# MED13 Mediator of RNA polymerase II transcription subunit 13, Homo sapiens

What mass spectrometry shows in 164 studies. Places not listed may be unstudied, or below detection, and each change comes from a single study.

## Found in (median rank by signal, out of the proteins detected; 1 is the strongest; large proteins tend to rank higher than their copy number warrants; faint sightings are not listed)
- CHP-212 cells  #820 of 1900 (1 study)
- D283 Med cells  #2600 of 9600 (1 study)
- BT-20 cells  #3000 of 8100 (1 study)
- RC-K8 cells  #3000 of 7800 (1 study)
- iPSC-derived neurons  #2900 of 7400 (2 studies, 1300 to 4600)
- urothelial cells  #3000 of 7500 (1 study)
- urothelial cells (Homo sapiens with BK polyomavirus)  #3000 of 7500 (1 study)
- Jurkat cells  #3000 of 7100 (4 studies, 2600 to 4500)
- skin fibroblasts  #2300 of 4100 (1 study)
- NALM-6 cells  #3300 of 8100 (1 study)
- SK-MEL-28 cells  #3900 of 11000 (1 study)
- JJN-3 cells  #3400 of 8400 (1 study)
- HFFF-TERT fibroblasts (Homo sapiens with Human betaherpesvirus 5)  #3400 of 7800 (1 study)
- THP-1 macrophages  #3300 of 7100 (1 study)
- THP-1 macrophages (Homo sapiens with Vaccinia virus)  #3400 of 7200 (1 study)
- renal proximal tubular epithelial cells  #3600 of 7500 (1 study)
- HaCaT cells (Homo sapiens with Human alphaherpesvirus 1)  #3100 of 5800 (1 study)
- renal proximal tubular epithelial cells (Homo sapiens with BK polyomavirus)  #3700 of 7500 (1 study)
- NCI-H929 cells  #3900 of 8500 (1 study)
- K562 cells  #3800 of 7600 (4 studies, 3000 to 4800)
- MM.1S cells  #4100 of 8300 (1 study)
- HEK293T cells  #4100 of 8100 (7 studies, 2700 to 6600)
- LNCaP cells  #4300 of 8800 (1 study)
- SKOV3-IP1 cells  #3600 of 6300 (1 study)
- LS1034 cells  #4100 of 7900 (1 study)
- cervical squamous cell carcinoma cells  #3700 of 6300 (1 study)
- Hs 578T cells  #3400 of 5500 (1 study)
- HFFF-TERT fibroblasts  #3900 of 7000 (1 study)
- MCF7 cells  #4200 of 7900 (8 studies, middle half 2700 to 5000)
- SU.86.86 cells  #4200 of 7900 (1 study)
- KYSE-270 cells  #4300 of 8300 (1 study)
- HFFF-TERT fibroblasts (Homo sapiens with human cytomegalovirus)  #4000 of 7300 (1 study)
- iPSC-derived macrophages  #4500 of 9100 (1 study)
- T-ALL cells  #4100 of 7500 (1 study)
- NCI-H660 cells  #4700 of 9500 (1 study)
- SCaBER cells  #3500 of 5400 (1 study)
- PC-3 cells  #4600 of 9000 (1 study)
- 1321N1 cells  #5000 of 11000 (1 study)
- MCF10A cells  #4300 of 7800 (2 studies, 2000 to 6500)
- MEL202 R625G-DEG cells  #4300 of 7900 (1 study)
- MCF7 and T47D cells  #4200 of 7400 (1 study)
- SW1990 cells  #4100 of 7000 (1 study)
- OVCAR-8 cells  #3900 of 6300 (2 studies, 3900 to 4000)
- fibroblasts  #4300 of 7600 (1 study)
- CD34+ hematopoietic stem/progenitor cells  #4200 of 7000 (1 study)
- pancreatic neuroendocrine neoplasm  #4200 of 7000 (1 study)
- cultured breast cell line  #4200 of 6900 (1 study)
- HEK293 cells  #4500 of 8100 (6 studies, 3500 to 5700)
- PSN1 cells  #4800 of 8900 (1 study)
- A549 cells  #4400 of 7400 (6 studies, 1200 to 5300)
- SH-SY5Y cells  #4800 of 8700 (5 studies, 3700 to 5900)
- MAST109 cells  #4800 of 8700 (1 study)
- BT-474 cells  #4600 of 8000 (2 studies, 2800 to 6400)
- enteroids  #4100 of 6300 (1 study)
- mesenchymal stem cells  #4400 of 7200 (2 studies, 4200 to 4500)
- CD4+ T cells  #4500 of 7700 (2 studies, 3800 to 5300)
- HMC3 cells  #4600 of 8100 (2 studies, 4300 to 5000)
- SUM159PT cells  #4300 of 6800 (2 studies, 4200 to 4400)
- HCT116 cells  #4500 of 7300 (8 studies, middle half 4000 to 5000)
- U2OS cells  #4700 of 7800 (6 studies, 2400 to 6000)
- MDA-MB-231 cells  #4700 of 7900 (4 studies, 3700 to 6400)
- KCNR cells  #5000 of 8700 (1 study)
- LS180 cells  #5600 of 11000 (1 study)
- K029A cells  #4300 of 6300 (1 study)
- N/TERT-1 keratinocytes  #4500 of 6900 (1 study)
- SNU-C5 cells (Homo sapiens with Escherichia coli)  #5200 of 9100 (1 study)
- A673 cells  #4300 of 6300 (1 study)
- SW480 cells  #4900 of 8200 (4 studies, 3100 to 5900)
- Mast97 cells  #5100 of 8700 (1 study)
- SNU-C5 cells  #4900 of 8000 (1 study)
- HaCaT cells  #5000 of 8400 (3 studies, 3000 to 5900)
- OVCAR-3 cells  #5100 of 8700 (2 studies, 4400 to 5800)
- Flp-In T-REx 293 cells  #5000 of 8300 (1 study)
- OCI-Ly1 cells  #4900 of 7900 (1 study)
- IMR-90 cells  #5100 of 8500 (1 study)
- iPSC-derived neuronal cells  #4900 of 7600 (1 study)
- head and neck squamous cell carcinoma tumor  #5400 of 9200 (1 study)
- LP-1 cells  #5100 of 8100 (1 study)
- HepG2 cells  #4800 of 7200 (3 studies, 650 to 6400)
- SW620 cells  #4700 of 6800 (3 studies, 3400 to 4700)
- A375 cells  #5100 of 8000 (4 studies, 3900 to 5400)
- Huh7 cells  #5700 of 9800 (3 studies, 4900 to 6200)
- lymphoma cell lines  #5500 of 9100 (1 study)
- Flp-In 293 cells  #5000 of 7700 (1 study)
- A549 cells (Homo sapiens with Influenza A virus)  #5400 of 8800 (2 studies, 5100 to 5700)
- induced neurons  #5100 of 7800 (2 studies, 3400 to 6800)
- ARPE-19 cells  #5200 of 8300 (1 study)
- cultured cancer cells  #5300 of 8300 (1 study)
- HT-29 cells  #5600 of 9400 (2 studies, 5500 to 5800)
- melanoma cells  #5000 of 7400 (1 study)
- HT-1080 cells  #5500 of 8900 (1 study)
- MD55A3 cells  #5200 of 7700 (1 study)
- MIA PaCa-2 cells  #5200 of 7800 (2 studies, 4500 to 6000)
- PANC-1 cells  #5500 of 8600 (1 study)
- Merkel cell carcinoma xenograft tumor (Homo sapiens with Mus musculus)  #6200 of 11000 (1 study)
- prostate cancer cells  #5900 of 9600 (1 study)
- medulloblastoma  #5500 of 8200 (1 study)
- MDA-MB-468 cells  #6400 of 11000 (1 study)
- medulloblastoma tumor  #5600 of 8300 (1 study)
- HAP1 cells  #5700 of 8600 (3 studies, 5100 to 6300)
- kidney tubular epithelial cells  #6000 of 9200 (1 study)
- T-REx-293 cells  #6100 of 8900 (1 study)
- iPSC-derived cardiomyocytes  #6900 of 11000 (1 study)

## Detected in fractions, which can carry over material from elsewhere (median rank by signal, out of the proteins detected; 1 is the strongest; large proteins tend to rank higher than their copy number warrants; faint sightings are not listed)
- fibroblasts, nucleus (Homo sapiens with Murine respirovirus)  #1900 of 6600 (1 study)
- fibroblasts, nucleus  #1900 of 6600 (1 study)

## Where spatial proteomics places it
- nucleus  U2OS cells, NCI-H1975 cells, NCI-H2009 cells, NCI-H727 cells, HEK293 cells
- high-density nucleosol, including ribosome  HCC827 cells, MCF7 cells, NCI-H322 cells, U251 cells

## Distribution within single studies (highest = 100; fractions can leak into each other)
- MCF7 cells 100, HCC1954 cells 84, LCC2 cells 79, HCC70 cells 66, down to SK-BR-3 cells 54
- MCF7 cells 100, SUM149PT cells 82, MDA-MB-157 cells 69, BT-20 cells 62, down to HCC1419 cells 52
- MOLT-14 cells 100, P12-ICHIKAWA cells 94, RPMI-8402 cells 86, MOLT-13 cells 83, down to MN-60 cells 44
- KYSE-270 cells 100, SU.86.86 cells 97, COR-L24 cells 13, TT cells 6

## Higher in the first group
- invasive carcinoma vs FOXJ1-negative epithelium — laser-microdissected epithelial cells from human fallopian tube lesions and high-grade serous carcinoma — 1.9× (n=6)
- MLN4924 (2 µM, 24 h) vs DMSO — human HEK293T cells — 1.7× (n=3)
- MG132 vs DMSO in complete medium — human HEK293T cells — 2.4× (n=4)
- Ngn2-induced neurons (18 days) vs hiPSCs — human hiPSC-derived Ngn2-induced neurons vs human hiPSCs — 12× (n=2)
- day 4 vs day 0 of neuronal differentiation — H9 human embryonic stem cells differentiating into induced neurons by NGN2 induction — 1.8× (n=2)
- day 6 vs day 0 of neuronal differentiation — H9 human embryonic stem cells differentiating into induced neurons by NGN2 induction — 1.8× (n=2)
- day 12 vs day 0 of neuronal differentiation — H9 human embryonic stem cells differentiating into induced neurons by NGN2 induction — 1.7× (n=2)
- day 3 of neuronal differentiation vs undifferentiated iPSCs — human KOLF2.1J iPSCs differentiated into neurons in culture — 2.2× (n=5)
- day 7 of differentiation vs day 0 iPSCs — human Ff-I01 iPSCs differentiated into hepatocyte-like cells in 2D culture — 1.5× (n=3)
- day 9 of differentiation vs day 0 iPSCs — human Ff-I01 iPSCs differentiated into hepatocyte-like cells in 2D culture — 1.6× (n=3)
- day 11 of differentiation vs day 0 iPSCs — human Ff-I01 iPSCs differentiated into hepatocyte-like cells in 2D culture — 1.4× (n=3)
- day 13 of differentiation vs day 0 iPSCs — human Ff-I01 iPSCs differentiated into hepatocyte-like cells in 2D culture — 1.5× (n=3)
- co-culture with neural progenitor cells vs spheroids alone — human MCF-7 breast cancer cells FACS-sorted from 3D spheroids — 1.3× (n=4)
- 5 uM brequinar (7 days) vs DMSO — human PaTu-8902 pancreatic cancer cells — 1.3× (n=3)
- SW620 vs SW480 cells — human SW620 colorectal adenocarcinoma cells vs human SW480 colorectal adenocarcinoma cells — 1.3× (n=3)
- 2% DMSO vs N2B27 medium without DMSO — human naive pluripotent stem cells differentiated in 2D culture toward trophectoderm — 1.5×
- TBXT-inhibiting DARPin D4 vs control DARPin E3_5, both with non-targeting sgRNA — human UM-Chor1 chordoma cells expressing Cas9 — 1.5× (n=3)

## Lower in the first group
- gemcitabine (20 nM, 24 h) vs untreated — human A375 melanoma cells — 1.5× (n=3)
- 5 µM FRB44 vs untreated — patient-derived GNS166 glioma stem cells cultured as adherent neural stem cell cultures — 2× (n=4)
- 5 µM FRB56 vs untreated — patient-derived GNS166 glioma stem cells cultured as adherent neural stem cell cultures — 2.4× (n=4)
- E326K GCase overexpression vs empty vector — human Flp-In T-REx HEK293 cells inducibly expressing V5-FLAG-tagged GCase or empty vector — 1.4× (n=2)
- L444P GCase overexpression vs empty vector — human Flp-In T-REx HEK293 cells inducibly expressing V5-FLAG-tagged GCase or empty vector — 1.5× (n=2)
- cysteine-free medium vs complete medium (24 h) — human HEK293T cells — 1.9× (n=4)
- narciclasine (24 h) vs DMSO — human HMC3 microglial cells — 1.9× (n=3)
- palbociclib (7 days) vs DMSO, in serum-containing medium — human MDA-MB-231 breast cancer cells — 1.3× (n=2)
- palbociclib (7 days) vs DMSO, serum-free medium for the last 24 h — human MDA-MB-231 breast cancer cells — 1.3× (n=3)
- wheldone (1 µM, 24 h) vs DMSO — human OV231 ovarian cancer cells — 1.7× (n=3)
- day 18 vs day 0 of neuronal induction, 2D culture — human ReNcell neural stem cells differentiated into neurons — 1.5× (n=2)
- day 8 vs day 0 of neuronal induction, 3D culture — human ReNcell neural stem cells differentiated into neurons — 1.7× (n=2)
- day 18 vs day 0 of neuronal induction, 3D culture — human ReNcell neural stem cells differentiated into neurons — 2× (n=2)
- differentiated vs undifferentiated, wild type — human SH-SY5Y neuroblastoma cells — 2.1× (n=3)
- H2O2 (60 min) vs untreated — chromatin fraction of human U2OS cells — 1.5× (n=4)

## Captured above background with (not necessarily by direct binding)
- ERα-Flag BAR without doxycycline vs with doxycycline (ERα-Flag silenced) — anti-Flag BAR pull-downs from human MCF7-Tet-Off cells with inducible ERα-Flag — 2.9× (n=3)
- anti-CDK8 pull-down vs control IgG — immunoprecipitates from human TEX cells — quantified only in CDK8 DMSO (n=3)
- TurboID-TAp53β pull-down vs TurboID alone — streptavidin pull-downs from human U2OS Flp-In T-REx cells expressing TurboID fusions, induced with tetracycline for 24 h — 2.8× (n=3)

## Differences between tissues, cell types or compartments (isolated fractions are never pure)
- nucleus vs cytosol, resting cells — Homo sapiens CD4+ T cells — 4.3× higher (n=3)
- nuclear vs cytoplasmic fraction, mock-infected — Homo sapiens foreskin fibroblasts — quantified only in Nucleus mock (n=3)
- nuclear fraction vs cytoplasmic fraction — Homo sapiens HEK293F cells — quantified only in nucleus input (n=4)
- nucleus vs whole cell input — human neural stem cells — 1.5× higher (n=4)

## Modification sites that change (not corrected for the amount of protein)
- K461 acetylation (Q9UHV7): MS-275 (3 µM, 24 h) vs untreated — human HAP1 cells — 1.4× lower (n=3)
- K461 acetylation (Q9UHV7): KANSL2 knockout vs wild type — human JJN3 multiple myeloma cells — 1.8× higher (n=4)
- S1029 phosphorylation (Q9UHV7): copanlisib (24 h) vs vehicle control (24 h) — human pancreatic ductal adenocarcinoma cells — 1.9× higher (n=3)
- S1029 phosphorylation (Q9UHV7): copanlisib plus subasumstat (24 h) vs vehicle control (24 h) — human pancreatic ductal adenocarcinoma cells — 1.9× higher (n=3)
- S1033 phosphorylation (Q9UHV7): copanlisib (24 h) vs vehicle control (24 h) — human pancreatic ductal adenocarcinoma cells — 1.9× higher (n=3)
- S1033 phosphorylation (Q9UHV7): copanlisib plus subasumstat (24 h) vs vehicle control (24 h) — human pancreatic ductal adenocarcinoma cells — 1.8× higher (n=3)
- S395 phosphorylation (Q9UHV7): vvDD-IL2 vaccinia virus infection vs mock — human PANC-1 pancreatic carcinoma cells — 1.7× higher (n=4)
- S481 phosphorylation (Q9UHV7): 10% serum (10 min) vs untreated — human BT-474 cells — 1.5× higher (n=4)
- S481 phosphorylation (Q9UHV7): 10% serum (10 min) vs untreated — human HaCaT cells — 6.2× higher (n=4)
- S530 and/or S537 phosphorylation (Q9UHV7): cisplatin for 24 h vs untreated, V5 control cells — human OVCAR5 ovarian cancer cells — 2× higher (n=4)
- S530 and/or S537 phosphorylation (Q9UHV7): cisplatin for 24 h vs untreated, V5-CT45 cells — human OVCAR5 ovarian cancer cells — 2.8× higher (n=4)
- S749 phosphorylation (Q9UHV7): copanlisib plus subasumstat (24 h) vs vehicle control (24 h) — human pancreatic ductal adenocarcinoma cells — 1.8× higher (n=3)
- S749 phosphorylation (Q9UHV7): additional 10% serum (10 min) vs untreated — human SU-DHL-4 cells — 10× higher (n=4)
- S751 phosphorylation (Q9UHV7): 10% serum (10 min) vs untreated — human HaCaT cells — 5.1× higher (n=4)
- S823 phosphorylation (Q9UHV7): 10% serum (10 min) vs untreated — human HaCaT cells — 29× higher (n=4)
- S826 phosphorylation (Q9UHV7): 10% serum (10 min) vs untreated — human HaCaT cells — 15× higher (n=4)
- S890 phosphorylation (Q9UHV7): LB-100 (4 µM, 12 h) vs untreated — human SW-480 colorectal adenocarcinoma cells — 1.6× lower (n=4)
- S890 phosphorylation (Q9UHV7): MRTX1257 (72 h) vs DMSO — human SW837 colorectal cancer cells — 1.4× higher (n=4)
- S953 phosphorylation (Q9UHV7): activation for 18 h vs unstimulated — human Jurkat T cells — 2.1× lower (n=3)
- S953 phosphorylation (Q9UHV7): vvDD-IL2 vaccinia virus infection vs mock — human PANC-1 pancreatic carcinoma cells — 5.7× higher (n=4)
- T326 and/or T329 phosphorylation (Q9UHV7): LB-100 (4 µM, 12 h) vs untreated — human SW-480 colorectal adenocarcinoma cells — 1.6× lower (n=4)
- T474 phosphorylation (Q9UHV7): MRTX1257 (24 h) vs DMSO — human NCI-H358 lung cancer cells — 1.3× higher (n=4)